**Polar metabolites in human SEM B-ALL cells treated with the complex IV inhibitor ADDA 5**

SEM B-cell acute lymphoblastic leukemia cells were treated for 24 hours with 10 uM ADDA 5, an inhibitor of cytochrome c oxidase (respiratory complex IV), or with vehicle, and polar metabolites were profiled by targeted HILIC LC-MS. Complex IV is a copper-dependent enzyme, and blocking it impairs mitochondrial electron transport, which cells need to oxidize NADH for aspartate synthesis and to regenerate the ubiquinone used by the dihydroorotate dehydrogenase step of pyrimidine synthesis.

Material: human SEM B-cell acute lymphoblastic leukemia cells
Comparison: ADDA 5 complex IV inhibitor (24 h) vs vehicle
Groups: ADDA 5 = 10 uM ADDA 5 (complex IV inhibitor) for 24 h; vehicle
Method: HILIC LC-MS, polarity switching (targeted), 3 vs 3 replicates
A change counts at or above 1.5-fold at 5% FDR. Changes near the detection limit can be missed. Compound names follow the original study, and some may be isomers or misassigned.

Of 78 compounds compared, 4 were higher and 2 lower in “ADDA 5” than in “vehicle”.

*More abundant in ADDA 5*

| compound | fold change |
| --- | --- |
| Glycerol 3-phosphate | 2.6× |
| Sedoheptulose 7-phosphate | 1.7× |
| Hexose phosphate | 1.6× |
| Ureidosuccinic acid | 1.6× |

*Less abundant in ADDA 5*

| metabolite | fold change |
| --- | --- |
| Cystathionine | 1.9× |
| Aspartic acid | 1.7× |

Aspartic acid fell while glycerol 3-phosphate and ureidosuccinic acid (carbamoyl-aspartate) rose, a pattern typical of a blocked respiratory chain: less aspartate synthesis, a more reduced NADH pool, and a backlog ahead of dihydroorotate dehydrogenase.